== Caenorhabditis elegans mrps-18C – Large ribosomal subunit protein uL3m [P49404] ==

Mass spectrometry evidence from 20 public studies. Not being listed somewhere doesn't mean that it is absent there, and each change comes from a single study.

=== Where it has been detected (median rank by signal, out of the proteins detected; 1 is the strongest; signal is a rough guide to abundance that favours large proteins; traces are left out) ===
L4 larva; rank 1100 of 6000 (1 study)
gonad; rank 1000 of 2500 (1 study)
whole animal; rank 1400 of 5000 (3 studies, 1300 to 1500)
whole body; rank 1500 of 5200 (6 studies, 1100 to 1900)
whole organism; rank 1600 of 4500 (5 studies, 1300 to 2100)
young adult; rank 1800 of 5200 (2 studies, 1500 to 2100)
adult worm; rank 1300 of 2100 (1 study)
larva; rank 1900 of 3300 (1 study)

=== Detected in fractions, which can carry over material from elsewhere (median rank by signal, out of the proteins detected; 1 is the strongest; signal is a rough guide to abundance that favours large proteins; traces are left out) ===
whole animal, polysomes; rank 820 of 2900 (1 study)
whole animal, insoluble fraction; rank 940 of 3900 (1 study)
L4 larva, mitochondria; rank 1200 of 5900 (1 study)

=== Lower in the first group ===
insoluble protein aggregates from Caenorhabditis elegans; day 6 vs day 0, wild type: 1.5x (n=3)
whole adult C. elegans worms; day 5 vs day 1 of adulthood, wild type: 2.4x (n=4)
whole adult C. elegans worms; day 15 vs day 1 of adulthood, wild type: 1.9x (n=4)
whole adult Caenorhabditis elegans worms fed E. coli HT115; adult day 12 vs adult day 2, both control RNAi: 1.9x (n=5)

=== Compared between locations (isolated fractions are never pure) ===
Caenorhabditis elegans; gonad vs intestine, single-worm tissue: 4.4x higher (n=6)
Caenorhabditis elegans; gonad vs intestine, tissue pooled from five worms: 2.1x higher (n=4)
Caenorhabditis elegans; gonad vs intestine: 7.9x higher (n=3)